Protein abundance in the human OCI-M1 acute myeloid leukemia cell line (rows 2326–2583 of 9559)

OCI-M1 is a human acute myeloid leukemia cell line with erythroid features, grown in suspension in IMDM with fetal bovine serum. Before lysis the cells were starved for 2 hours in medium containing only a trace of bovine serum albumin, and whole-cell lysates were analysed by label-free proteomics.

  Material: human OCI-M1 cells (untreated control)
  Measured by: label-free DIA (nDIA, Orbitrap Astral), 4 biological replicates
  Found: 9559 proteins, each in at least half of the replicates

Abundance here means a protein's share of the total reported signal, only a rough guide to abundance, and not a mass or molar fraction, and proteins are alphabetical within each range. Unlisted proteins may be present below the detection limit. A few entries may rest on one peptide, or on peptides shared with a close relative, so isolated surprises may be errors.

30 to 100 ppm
  AASDHPPT
  ABCF3
  ABHD11
  ACAA1
  ACADSB
  ADD1
  ADGB
  ADGRE5
  ADI1
  ADPGK
  AFG2A
  AHCTF1
  AKR1C3
  AKR7A2
  AMDHD2
  ANKRD17
  ARFGEF1
  ARHGAP4
  ARHGEF6
  ARMC8
  ARMCX3
  ATG4B
  ATP6AP1
  ATP6V1G1
  BID
  BPNT2
  BRD4
  C5orf22
  CASP6
  CCNB1
  CCNK
  CD151
  CD2BP2
  CDK11B
  CDKAL1
  CDKN2AIP
  CELF1
  CENPF
  CEP170
  CERS2
  CHID1
  CHUK
  CISD1
  CLPTM1
  CLTB
  CNOT2
  COG6
  COMMD4
  COPS7A
  CORO7
  COX20
  CUL1
  CWF19L1
  DCAF7
  DDX41
  DDX49
  DDX56
  DHX29
  DHX8
  DNAJC10
  DRG2
  DTX3L
  DUSP12
  DYNLT1
  EEA1
  EIF4EBP1
  EMC8
  ENO2
  ETHE1
  EXOC4
  EXOSC5
  FADD
  FAF1
  FAM114A2
  FAM98A
  FASTKD2
  FBXO7
  FHOD1
  FKBP10
  FKBP5
  FMC1
  FNTA
  GALM
  GATA1
  GATAD2B
  GEMIN4
  GFI1
  GGA2
  GGCT
  GIGYF2
  GLG1
  GLMN
  GLRX5
  GMDS
  GMPPA
  GNA11
  GOLT1B
  GORASP2
  GTF2F1
  HARS2
  HEBP2
  HMGCL
  HNRNPH2
  HSPA13
  HTT
  IDH3B
  IER3IP1
  IFT25
  IKBIP
  ILKAP
  INPPL1
  INTS11
  IPO11
  IPO8
  ISY1
  JAK2
  KDM3B
  KYAT3
  LAMTOR4
  LCLAT1
  LEMD3
  LIPA
  LNPK
  LYZ
  MAGT1
  MAN2A1
  MAP2K1
  MAP4K4
  MAP7D1
  MAVS
  MCU
  METTL1
  Mgu
  MMUT
  MORC2
  MRPL10
  MRPL13
  MRPL20
  MRPL28
  MRPL3
  MRPL40
  MRPS26
  MRRF
  MT-ND3
  NDUFA2
  NDUFB3
  NECAP2
  NEDD4L
  NEK9
  NELFCD
  NELFE
  NFU1
  NHLRC2
  NMD3
  NRBP1
  NUP35
  NUP54
  OSBPL8
  PAF1
  PAM16
  PAPSS2
  PARP14
  PBK
  PCCB
  PDCL3
  PIH1D1
  PLPBP
  PML
  PODXL
  POLD3
  POLR1G
  POP1
  PPFIBP2
  PPIF
  PPIG
  PPIP5K2
  PPP1R8
  PPP4R3A
  PRIM1
  PRKAA1
  PRKCE
  PRMT3
  PRP4K
  PRPF38B
  PRRC1
  PTBP2
  PTK2
  PUM3
  PYGL
  RAB3GAP1
  RABGGTB
  RABL6
  RAD21
  RAF1
  RBM4
  RCOR1
  RDH13
  RELA
  RER1
  RIC8A
  RMDN3
  RMND1
  RNF2
  ROCK1
  RP2
  RPP40
  SAP30BP
  SCAF4
  SCARB1
  SCOC
  SDF2L1
  SH3GL1
  SIL1
  SKIC8
  SLK
  SMARCC2
  SMN1
  SMS
  SNAPIN
  SNF8
  SNTB1
  SOS1
  SPRYD4
  SPTBN2
  STAG2
  STX19
  STXBP3
  SUCLA2
  SUPT6H
  TAB1
  THOP1
  THUMPD3
  TIMM8B
  TMED1
  TMX2
  TPX2
  TRAPPC3
  TRMT1
  TRMT5
  TWF1
  UBE4A
  UBE4B
  UBXN4
  UNC13D
  UPF2
  UTP15
  UTP20
  UTP3
  VAPB
  VCPIP1
  VMA21
  VPS16
  VPS28
  VPS4A
  WDR26
  YKT6
  ZNF326
  ZNRD2